ATP synthase-associated protein, putative (PF3D7_1024300), Plasmodium falciparum

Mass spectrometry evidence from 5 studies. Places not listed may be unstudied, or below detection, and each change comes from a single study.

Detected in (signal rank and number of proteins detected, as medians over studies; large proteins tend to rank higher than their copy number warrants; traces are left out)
stage V gametocytes — #760 of 2300 (1 study)
cultured cells — #1500 of 3800 (2 studies, 1200 to 1800)
cultured cells (Plasmodium falciparum with Homo sapiens) — #1500 of 2500 (1 study)
gametocytes — #2900 of 4300 (1 study)
asexual blood stage (Plasmodium falciparum with Homo sapiens) — #3800 of 5900 (1 study)

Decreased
GD1 knockout vs wild type, day 5 — Plasmodium falciparum gametocytes in cultured human red blood cells — 1.9-fold (n=5)